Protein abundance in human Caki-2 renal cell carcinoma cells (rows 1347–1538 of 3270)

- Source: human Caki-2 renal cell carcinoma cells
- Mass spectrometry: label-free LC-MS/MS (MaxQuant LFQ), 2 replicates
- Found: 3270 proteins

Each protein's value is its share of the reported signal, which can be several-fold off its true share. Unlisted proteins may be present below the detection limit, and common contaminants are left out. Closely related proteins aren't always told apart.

{"gene": "TM9SF2", "name": "Transmembrane 9 superfamily member 2", "abundance (ppm)": 55, "seen_in": "2/2"}
{"gene": "HMGA2", "name": "High mobility group protein HMGI-C", "abundance (ppm)": 55, "seen_in": "2/2"}
{"gene": "CUL3", "name": "Cullin-3", "abundance (ppm)": 55, "seen_in": "2/2"}
{"gene": "NAA50", "name": "N-alpha-acetyltransferase 50", "abundance (ppm)": 55, "seen_in": "2/2"}
{"gene": "PRKCA/PRKCB/PRKCG", "name": "Protein kinase C alpha type", "abundance (ppm)": 55, "seen_in": "2/2"}
{"gene": "TNIK", "name": "TRAF2 and NCK-interacting protein kinase", "abundance (ppm)": 55, "seen_in": "2/2"}
{"gene": "UBAP2", "name": "Ubiquitin-associated protein 2", "abundance (ppm)": 55, "seen_in": "2/2"}
{"gene": "IFT27", "name": "Intraflagellar transport protein 27 homolog", "abundance (ppm)": 55, "seen_in": "2/2"}
{"gene": "CUL2", "name": "Cullin-2", "abundance (ppm)": 55, "seen_in": "2/2"}
{"gene": "AGRN", "name": "Agrin", "abundance (ppm)": 54, "seen_in": "2/2"}
{"gene": "FLII", "name": "Protein flightless-1 homolog", "abundance (ppm)": 54, "seen_in": "2/2"}
{"gene": "WDR77", "name": "Methylosome protein WDR77", "abundance (ppm)": 54, "seen_in": "2/2"}
{"gene": "PGM2", "name": "Phosphopentomutase", "abundance (ppm)": 54, "seen_in": "2/2"}
{"gene": "VPS26A", "name": "Vacuolar protein sorting-associated protein 26A", "abundance (ppm)": 53, "seen_in": "2/2"}
{"gene": "DCTD", "name": "Deoxycytidylate deaminase", "abundance (ppm)": 53, "seen_in": "2/2"}
{"gene": "PDCD6", "name": "Programmed cell death protein 6", "abundance (ppm)": 53, "seen_in": "2/2"}
{"gene": "L1CAM", "name": "Neural cell adhesion molecule L1", "abundance (ppm)": 53, "seen_in": "2/2"}
{"gene": "CIAO1", "name": "Probable cytosolic iron-sulfur protein assembly protein CIAO1", "abundance (ppm)": 53, "seen_in": "2/2"}
{"gene": "MTREX", "name": "Exosome RNA helicase MTR4", "abundance (ppm)": 53, "seen_in": "2/2"}
{"gene": "LRRC47", "name": "Leucine-rich repeat-containing protein 47", "abundance (ppm)": 53, "seen_in": "2/2"}
{"gene": "UBA3", "name": "NEDD8-activating enzyme E1 catalytic subunit", "abundance (ppm)": 52, "seen_in": "2/2"}
{"gene": "PPP2R2A/PPP2R2C/PPP2R2B", "name": "Serine/threonine-protein phosphatase 2A 55 kDa regulatory subunit B alpha isoform", "abundance (ppm)": 52, "seen_in": "2/2"}
{"gene": "GEMIN5", "name": "Gem-associated protein 5", "abundance (ppm)": 52, "seen_in": "2/2"}
{"gene": "PTPN1", "name": "Tyrosine-protein phosphatase non-receptor type 1", "abundance (ppm)": 52, "seen_in": "2/2"}
{"gene": "ITCH/WWP1/WWP2", "name": "E3 ubiquitin-protein ligase Itchy homolog", "abundance (ppm)": 52, "seen_in": "2/2"}
{"gene": "PGM3", "name": "Phosphoacetylglucosamine mutase", "abundance (ppm)": 52, "seen_in": "2/2"}
{"gene": "NUCB1", "name": "Nucleobindin-1", "abundance (ppm)": 52, "seen_in": "2/2"}
{"gene": "DDX47", "name": "Probable ATP-dependent RNA helicase DDX47", "abundance (ppm)": 52, "seen_in": "2/2"}
{"gene": "OCIAD2", "name": "OCIA domain-containing protein 2", "abundance (ppm)": 51, "seen_in": "2/2"}
{"gene": "NENF", "name": "Neudesin", "abundance (ppm)": 51, "seen_in": "2/2"}
{"gene": "GNL3", "name": "Guanine nucleotide-binding protein-like 3", "abundance (ppm)": 51, "seen_in": "2/2"}
{"gene": "GGT1/GGT2P/GGT3P/…", "name": "Glutathione hydrolase 1 proenzyme", "abundance (ppm)": 51, "seen_in": "2/2"}
{"gene": "STX7", "name": "Syntaxin-7", "abundance (ppm)": 51, "seen_in": "2/2"}
{"gene": "PLOD3", "name": "Multifunctional procollagen lysine hydroxylase and glycosyltransferase LH3", "abundance (ppm)": 51, "seen_in": "2/2"}
{"gene": "PDZK1/PDZK1P1", "name": "Na(+)/H(+) exchange regulatory cofactor NHE-RF3", "abundance (ppm)": 51, "seen_in": "2/2"}
{"gene": "RHEB", "name": "GTP-binding protein Rheb", "abundance (ppm)": 51, "seen_in": "2/2"}
{"gene": "MBNL1/MBNL3", "name": "Muscleblind-like protein 1", "abundance (ppm)": 51, "seen_in": "2/2"}
{"gene": "ACAT2", "name": "Acetyl-CoA acetyltransferase, cytosolic", "abundance (ppm)": 51, "seen_in": "2/2"}
{"gene": "TMEM214", "name": "Transmembrane protein 214", "abundance (ppm)": 50, "seen_in": "2/2"}
{"gene": "DNAJC9", "name": "DnaJ homolog subfamily C member 9", "abundance (ppm)": 50, "seen_in": "2/2"}
{"gene": "STAMBP", "name": "STAM-binding protein", "abundance (ppm)": 50, "seen_in": "2/2"}
{"gene": "MT-CO2", "name": "Cytochrome c oxidase subunit 2", "abundance (ppm)": 50, "seen_in": "2/2"}
{"gene": "TM9SF3", "name": "Transmembrane 9 superfamily member 3", "abundance (ppm)": 50, "seen_in": "2/2"}
{"gene": "DDX23", "name": "Probable ATP-dependent RNA helicase DDX23", "abundance (ppm)": 50, "seen_in": "2/2"}
{"gene": "CRK", "name": "Adapter molecule crk", "abundance (ppm)": 50, "seen_in": "2/2"}
{"gene": "SOAT1", "name": "Sterol O-acyltransferase 1", "abundance (ppm)": 50, "seen_in": "2/2"}
{"gene": "ABHD14B", "name": "Putative protein-lysine deacylase ABHD14B", "abundance (ppm)": 50, "seen_in": "2/2"}
{"gene": "CNOT1", "name": "CCR4-NOT transcription complex subunit 1", "abundance (ppm)": 50, "seen_in": "2/2"}
{"gene": "CSTF1", "name": "Cleavage stimulation factor subunit 1", "abundance (ppm)": 50, "seen_in": "2/2"}
{"gene": "GDF15", "name": "Growth/differentiation factor 15", "abundance (ppm)": 50, "seen_in": "2/2"}
{"gene": "NUP153", "name": "Nuclear pore complex protein Nup153", "abundance (ppm)": 50, "seen_in": "2/2"}
{"gene": "CROCC", "name": "Rootletin", "abundance (ppm)": 49, "seen_in": "1/2"}
{"gene": "WDR12", "name": "Ribosome biogenesis protein WDR12", "abundance (ppm)": 49, "seen_in": "2/2"}
{"gene": "SRSF11", "name": "Serine/arginine-rich splicing factor 11", "abundance (ppm)": 49, "seen_in": "2/2"}
{"gene": "NIP7", "name": "60S ribosome subunit biogenesis protein NIP7 homolog", "abundance (ppm)": 49, "seen_in": "2/2"}
{"gene": "HDDC2", "name": "5'-deoxynucleotidase HDDC2", "abundance (ppm)": 49, "seen_in": "2/2"}
{"gene": "ISYNA1", "name": "Inositol-3-phosphate synthase 1", "abundance (ppm)": 49, "seen_in": "2/2"}
{"gene": "NOC2L", "name": "Nucleolar complex protein 2 homolog", "abundance (ppm)": 49, "seen_in": "2/2"}
{"gene": "APOL2", "name": "Apolipoprotein L2", "abundance (ppm)": 49, "seen_in": "2/2"}
{"gene": "BOP1", "name": "Ribosome biogenesis protein BOP1", "abundance (ppm)": 49, "seen_in": "2/2"}
{"gene": "STIM1", "name": "Stromal interaction molecule 1", "abundance (ppm)": 49, "seen_in": "2/2"}
{"gene": "FAM107B", "name": "Protein FAM107B", "abundance (ppm)": 49, "seen_in": "2/2"}
{"gene": "TSPAN14", "name": "Tetraspanin-14", "abundance (ppm)": 49, "seen_in": "1/2"}
{"gene": "NMI", "name": "N-myc-interactor", "abundance (ppm)": 49, "seen_in": "2/2"}
{"gene": "RBMS2", "name": "RNA-binding motif, single-stranded-interacting protein 2", "abundance (ppm)": 49, "seen_in": "1/2"}
{"gene": "SEC24D", "name": "Protein transport protein Sec24D", "abundance (ppm)": 49, "seen_in": "2/2"}
{"gene": "NUDCD1", "name": "NudC domain-containing protein 1", "abundance (ppm)": 48, "seen_in": "2/2"}
{"gene": "TSNAX", "name": "Translin-associated protein X", "abundance (ppm)": 48, "seen_in": "2/2"}
{"gene": "GLDC", "name": "Glycine dehydrogenase (decarboxylating), mitochondrial", "abundance (ppm)": 48, "seen_in": "2/2"}
{"gene": "DNPH1", "name": "5-hydroxymethyl-dUMP N-hydrolase", "abundance (ppm)": 48, "seen_in": "2/2"}
{"gene": "MCTS1", "name": "Malignant T-cell-amplified sequence 1", "abundance (ppm)": 48, "seen_in": "2/2"}
{"gene": "AHCYL1/AHCYL2", "name": "S-adenosylhomocysteine hydrolase-like protein 1", "abundance (ppm)": 48, "seen_in": "2/2"}
{"gene": "IPO9", "name": "Importin-9", "abundance (ppm)": 48, "seen_in": "2/2"}
{"gene": "XPOT", "name": "Exportin-T", "abundance (ppm)": 48, "seen_in": "2/2"}
{"gene": "HDGFL2", "name": "Hepatoma-derived growth factor-related protein 2", "abundance (ppm)": 48, "seen_in": "2/2"}
{"gene": "ARL8B", "name": "ADP-ribosylation factor-like protein 8B", "abundance (ppm)": 48, "seen_in": "2/2"}
{"gene": "UNC45A", "name": "Protein unc-45 homolog A", "abundance (ppm)": 48, "seen_in": "2/2"}
{"gene": "SF3B5", "name": "Splicing factor 3B subunit 5", "abundance (ppm)": 48, "seen_in": "2/2"}
{"gene": "WDR82", "name": "WD repeat-containing protein 82", "abundance (ppm)": 47, "seen_in": "2/2"}
{"gene": "GNPNAT1", "name": "Glucosamine 6-phosphate N-acetyltransferase", "abundance (ppm)": 47, "seen_in": "2/2"}
{"gene": "AAMP", "name": "Angio-associated migratory cell protein", "abundance (ppm)": 47, "seen_in": "2/2"}
{"gene": "PGRMC2", "name": "Membrane-associated progesterone receptor component 2", "abundance (ppm)": 47, "seen_in": "2/2"}
{"gene": "TRIP13", "name": "Pachytene checkpoint protein 2 homolog", "abundance (ppm)": 47, "seen_in": "2/2"}
{"gene": "PRPF4", "name": "U4/U6 small nuclear ribonucleoprotein Prp4", "abundance (ppm)": 47, "seen_in": "2/2"}
{"gene": "TRIOBP", "name": "TRIO and F-actin-binding protein", "abundance (ppm)": 47, "seen_in": "2/2"}
{"gene": "EPS15L1", "name": "Epidermal growth factor receptor substrate 15-like 1", "abundance (ppm)": 47, "seen_in": "2/2"}
{"gene": "THBS1", "name": "Thrombospondin-1", "abundance (ppm)": 47, "seen_in": "2/2"}
{"gene": "EEA1", "name": "Early endosome antigen 1", "abundance (ppm)": 47, "seen_in": "2/2"}
{"gene": "HMOX2", "name": "Heme oxygenase 2", "abundance (ppm)": 47, "seen_in": "2/2"}
{"gene": "PDCD10", "name": "Programmed cell death protein 10", "abundance (ppm)": 47, "seen_in": "2/2"}
{"gene": "NXN", "name": "Nucleoredoxin", "abundance (ppm)": 47, "seen_in": "2/2"}
{"gene": "POLR2B", "name": "DNA-directed RNA polymerase II subunit RPB2", "abundance (ppm)": 47, "seen_in": "2/2"}
{"gene": "GBF1", "name": "Golgi-specific brefeldin A-resistance guanine nucleotide exchange factor 1", "abundance (ppm)": 47, "seen_in": "2/2"}
{"gene": "SOD3", "name": "Extracellular superoxide dismutase [Cu-Zn]", "abundance (ppm)": 47, "seen_in": "2/2"}
{"gene": "GRHPR", "name": "Glyoxylate reductase/hydroxypyruvate reductase", "abundance (ppm)": 47, "seen_in": "2/2"}
{"gene": "DYNLT1", "name": "Dynein light chain Tctex-type 1", "abundance (ppm)": 46, "seen_in": "2/2"}
{"gene": "NOMO2/NOMO3", "name": "BOS complex subunit NOMO2", "abundance (ppm)": 46, "seen_in": "2/2"}
{"gene": "PCYT1A/PCYT1B", "name": "Choline-phosphate cytidylyltransferase A", "abundance (ppm)": 46, "seen_in": "2/2"}
{"gene": "DNAJA2", "name": "DnaJ homolog subfamily A member 2", "abundance (ppm)": 46, "seen_in": "2/2"}
{"gene": "SLC1A5", "name": "Neutral amino acid transporter B(0)", "abundance (ppm)": 46, "seen_in": "2/2"}
{"gene": "HTATIP2", "name": "Protein HTATIP2", "abundance (ppm)": 46, "seen_in": "2/2"}
{"gene": "TIAL1", "name": "Nucleolysin TIAR", "abundance (ppm)": 46, "seen_in": "2/2"}
{"gene": "NMD3", "name": "60S ribosomal export protein NMD3", "abundance (ppm)": 46, "seen_in": "2/2"}
{"gene": "SEPTIN8", "name": "Septin-8", "abundance (ppm)": 46, "seen_in": "2/2"}
{"gene": "YES1/FYN/LCK/…", "name": "Tyrosine-protein kinase Yes", "abundance (ppm)": 46, "seen_in": "2/2"}
{"gene": "GPX1", "name": "Glutathione peroxidase 1", "abundance (ppm)": 46, "seen_in": "2/2"}
{"gene": "ADI1", "name": "Acireductone dioxygenase", "abundance (ppm)": 46, "seen_in": "2/2"}
{"gene": "FERMT2", "name": "Fermitin family homolog 2", "abundance (ppm)": 46, "seen_in": "2/2"}
{"gene": "COX7A2", "name": "Cytochrome c oxidase subunit 7A2, mitochondrial", "abundance (ppm)": 46, "seen_in": "2/2"}
{"gene": "RRP12", "name": "RRP12-like protein", "abundance (ppm)": 46, "seen_in": "2/2"}
{"gene": "ADNP", "name": "Activity-dependent neuroprotector homeobox protein", "abundance (ppm)": 45, "seen_in": "2/2"}
{"gene": "LSM4", "name": "U6 snRNA-associated Sm-like protein LSm4", "abundance (ppm)": 45, "seen_in": "2/2"}
{"gene": "NAE1", "name": "NEDD8-activating enzyme E1 regulatory subunit", "abundance (ppm)": 45, "seen_in": "2/2"}
{"gene": "PYM1", "name": "Partner of Y14 and mago", "abundance (ppm)": 45, "seen_in": "2/2"}
{"gene": "NLN", "name": "Neurolysin, mitochondrial", "abundance (ppm)": 45, "seen_in": "2/2"}
{"gene": "MET", "name": "Hepatocyte growth factor receptor", "abundance (ppm)": 45, "seen_in": "2/2"}
{"gene": "PHPT1", "name": "14 kDa phosphohistidine phosphatase", "abundance (ppm)": 45, "seen_in": "2/2"}
{"gene": "BCAT2", "name": "Branched-chain-amino-acid aminotransferase, mitochondrial", "abundance (ppm)": 45, "seen_in": "2/2"}
{"gene": "CLTB", "name": "Clathrin light chain B", "abundance (ppm)": 45, "seen_in": "2/2"}
{"gene": "SNCA/SNCB", "name": "Alpha-synuclein", "abundance (ppm)": 45, "seen_in": "2/2"}
{"gene": "RFC5", "name": "Replication factor C subunit 5", "abundance (ppm)": 45, "seen_in": "2/2"}
{"gene": "CD9", "name": "CD9 antigen", "abundance (ppm)": 45, "seen_in": "2/2"}
{"gene": "GOLIM4", "name": "Golgi integral membrane protein 4", "abundance (ppm)": 45, "seen_in": "2/2"}
{"gene": "IDH3B", "name": "Isocitrate dehydrogenase [NAD] subunit beta, mitochondrial", "abundance (ppm)": 44, "seen_in": "2/2"}
{"gene": "CYCS", "name": "Cytochrome c", "abundance (ppm)": 44, "seen_in": "2/2"}
{"gene": "PEA15", "name": "Astrocytic phosphoprotein PEA-15", "abundance (ppm)": 44, "seen_in": "2/2"}
{"gene": "PTBP3", "name": "Polypyrimidine tract-binding protein 3", "abundance (ppm)": 44, "seen_in": "2/2"}
{"gene": "DPM1", "name": "Dolichol-phosphate mannosyltransferase subunit 1", "abundance (ppm)": 44, "seen_in": "2/2"}
{"gene": "ESYT2", "name": "Extended synaptotagmin-2", "abundance (ppm)": 44, "seen_in": "2/2"}
{"gene": "NUDT9", "name": "ADP-ribose pyrophosphatase, mitochondrial", "abundance (ppm)": 44, "seen_in": "2/2"}
{"gene": "COPS5", "name": "COP9 signalosome complex subunit 5", "abundance (ppm)": 44, "seen_in": "2/2"}
{"gene": "GTF2F2", "name": "General transcription factor IIF subunit 2", "abundance (ppm)": 44, "seen_in": "2/2"}
{"gene": "NDRG3", "name": "Protein NDRG3", "abundance (ppm)": 44, "seen_in": "2/2"}
{"gene": "TXNDC9", "name": "Thioredoxin domain-containing protein 9", "abundance (ppm)": 44, "seen_in": "2/2"}
{"gene": "PREP", "name": "Prolyl endopeptidase", "abundance (ppm)": 44, "seen_in": "2/2"}
{"gene": "DBI", "name": "Acyl-CoA-binding protein", "abundance (ppm)": 44, "seen_in": "2/2"}
{"gene": "CCDC6", "name": "Coiled-coil domain-containing protein 6", "abundance (ppm)": 44, "seen_in": "2/2"}
{"gene": "FAF2", "name": "FAS-associated factor 2", "abundance (ppm)": 43, "seen_in": "2/2"}
{"gene": "HTATSF1", "name": "17S U2 SnRNP complex component HTATSF1", "abundance (ppm)": 43, "seen_in": "2/2"}
{"gene": "DTD1", "name": "D-aminoacyl-tRNA deacylase 1", "abundance (ppm)": 43, "seen_in": "2/2"}
{"gene": "AIP", "name": "AH receptor-interacting protein", "abundance (ppm)": 43, "seen_in": "2/2"}
{"gene": "DNAJC2", "name": "DnaJ homolog subfamily C member 2", "abundance (ppm)": 43, "seen_in": "2/2"}
{"gene": "PPP1R14B", "name": "Protein phosphatase 1 regulatory subunit 14B", "abundance (ppm)": 43, "seen_in": "2/2"}
{"gene": "UBA6", "name": "Ubiquitin-like modifier-activating enzyme 6", "abundance (ppm)": 43, "seen_in": "2/2"}
{"gene": "CLASP1", "name": "CLIP-associating protein 1", "abundance (ppm)": 43, "seen_in": "2/2"}
{"gene": "COL18A1", "name": "Collagen alpha-1(XVIII) chain", "abundance (ppm)": 43, "seen_in": "2/2"}
{"gene": "RNF114", "name": "E3 ubiquitin-protein ligase RNF114", "abundance (ppm)": 43, "seen_in": "2/2"}
{"gene": "STT3A", "name": "Dolichyl-diphosphooligosaccharide--protein glycosyltransferase subunit STT3A", "abundance (ppm)": 43, "seen_in": "2/2"}
{"gene": "SH3PXD2B/SH3PXD2A", "name": "SH3 and PX domain-containing protein 2B", "abundance (ppm)": 43, "seen_in": "2/2"}
{"gene": "EMD", "name": "Emerin", "abundance (ppm)": 43, "seen_in": "2/2"}
{"gene": "UBE2D3", "name": "Ubiquitin-conjugating enzyme E2 D3", "abundance (ppm)": 43, "seen_in": "1/2"}
{"gene": "RPA3", "name": "Replication protein A 14 kDa subunit", "abundance (ppm)": 43, "seen_in": "2/2"}
{"gene": "HSPA4L", "name": "Heat shock 70 kDa protein 4L", "abundance (ppm)": 43, "seen_in": "2/2"}
{"gene": "PRPF40A/PRPF40B", "name": "Pre-mRNA-processing factor 40 homolog A", "abundance (ppm)": 43, "seen_in": "2/2"}
{"gene": "FAM3C", "name": "Protein FAM3C", "abundance (ppm)": 43, "seen_in": "2/2"}
{"gene": "YTHDF3", "name": "YTH domain-containing family protein 3", "abundance (ppm)": 42, "seen_in": "2/2"}
{"gene": "GNG12", "name": "Guanine nucleotide-binding protein G(I)/G(S)/G(O) subunit gamma-12", "abundance (ppm)": 42, "seen_in": "2/2"}
{"gene": "IDI1/IDI2", "name": "Isopentenyl-diphosphate Delta-isomerase 1", "abundance (ppm)": 42, "seen_in": "2/2"}
{"gene": "NCAPH", "name": "Condensin complex subunit 2", "abundance (ppm)": 42, "seen_in": "2/2"}
{"gene": "PARVA", "name": "Alpha-parvin", "abundance (ppm)": 42, "seen_in": "2/2"}
{"gene": "PRKCD/PRKCQ", "name": "Protein kinase C delta type", "abundance (ppm)": 42, "seen_in": "1/2"}
{"gene": "GAR1", "name": "H/ACA ribonucleoprotein complex subunit 1", "abundance (ppm)": 42, "seen_in": "2/2"}
{"gene": "APBB1IP", "name": "Amyloid beta A4 precursor protein-binding family B member 1-interacting protein", "abundance (ppm)": 42, "seen_in": "2/2"}
{"gene": "ZC3H15", "name": "Zinc finger CCCH domain-containing protein 15", "abundance (ppm)": 42, "seen_in": "2/2"}
{"gene": "RRP1", "name": "Ribosomal RNA processing protein 1 homolog A", "abundance (ppm)": 42, "seen_in": "2/2"}
{"gene": "USP15", "name": "Ubiquitin carboxyl-terminal hydrolase 15", "abundance (ppm)": 42, "seen_in": "2/2"}
{"gene": "NPEPL1", "name": "Probable aminopeptidase NPEPL1", "abundance (ppm)": 42, "seen_in": "2/2"}
{"gene": "PIN1/PIN1P1", "name": "Peptidyl-prolyl cis-trans isomerase NIMA-interacting 1", "abundance (ppm)": 42, "seen_in": "2/2"}
{"gene": "MMS19", "name": "MMS19 nucleotide excision repair protein homolog", "abundance (ppm)": 42, "seen_in": "2/2"}
{"gene": "ALCAM", "name": "CD166 antigen", "abundance (ppm)": 42, "seen_in": "2/2"}
{"gene": "LIN7C/LIN7B", "name": "Protein lin-7 homolog C", "abundance (ppm)": 42, "seen_in": "2/2"}
{"gene": "CD81", "name": "CD81 antigen", "abundance (ppm)": 42, "seen_in": "2/2"}
{"gene": "NFU1", "name": "NFU1 iron-sulfur cluster scaffold homolog, mitochondrial", "abundance (ppm)": 42, "seen_in": "2/2"}
{"gene": "USP10", "name": "Ubiquitin carboxyl-terminal hydrolase 10", "abundance (ppm)": 42, "seen_in": "2/2"}
{"gene": "GYS1/GYS2", "name": "Glycogen [starch] synthase, muscle", "abundance (ppm)": 42, "seen_in": "2/2"}
{"gene": "CNP", "name": "2',3'-cyclic-nucleotide 3'-phosphodiesterase", "abundance (ppm)": 42, "seen_in": "2/2"}
{"gene": "CLPTM1", "name": "Putative lipid scramblase CLPTM1", "abundance (ppm)": 41, "seen_in": "2/2"}
{"gene": "NUCB2", "name": "Nucleobindin-2", "abundance (ppm)": 41, "seen_in": "2/2"}
{"gene": "LANCL1", "name": "Glutathione S-transferase LANCL1", "abundance (ppm)": 41, "seen_in": "2/2"}
{"gene": "CLUH", "name": "Clustered mitochondria protein homolog", "abundance (ppm)": 41, "seen_in": "2/2"}
{"gene": "PAPSS1", "name": "Bifunctional 3'-phosphoadenosine 5'-phosphosulfate synthase 1", "abundance (ppm)": 41, "seen_in": "2/2"}
{"gene": "NUDCD2", "name": "NudC domain-containing protein 2", "abundance (ppm)": 41, "seen_in": "2/2"}
{"gene": "PIR", "name": "Pirin", "abundance (ppm)": 41, "seen_in": "2/2"}
{"gene": "MSH6", "name": "DNA mismatch repair protein Msh6", "abundance (ppm)": 41, "seen_in": "2/2"}
{"gene": "XPO7", "name": "Exportin-7", "abundance (ppm)": 41, "seen_in": "2/2"}
{"gene": "UCHL3", "name": "Ubiquitin carboxyl-terminal hydrolase isozyme L3", "abundance (ppm)": 41, "seen_in": "2/2"}
{"gene": "FAHD1", "name": "Oxaloacetate tautomerase FAHD1, mitochondrial", "abundance (ppm)": 41, "seen_in": "2/2"}
{"gene": "DNAJC8", "name": "DnaJ homolog subfamily C member 8", "abundance (ppm)": 41, "seen_in": "2/2"}
{"gene": "AKR7A2/AKR7L/AKR7A3", "name": "Aflatoxin B1 aldehyde reductase member 2", "abundance (ppm)": 41, "seen_in": "2/2"}
{"gene": "CHERP", "name": "Calcium homeostasis endoplasmic reticulum protein", "abundance (ppm)": 41, "seen_in": "2/2"}
{"gene": "PQBP1", "name": "Polyglutamine-binding protein 1", "abundance (ppm)": 41, "seen_in": "2/2"}
{"gene": "RNF20", "name": "E3 ubiquitin-protein ligase BRE1A", "abundance (ppm)": 41, "seen_in": "2/2"}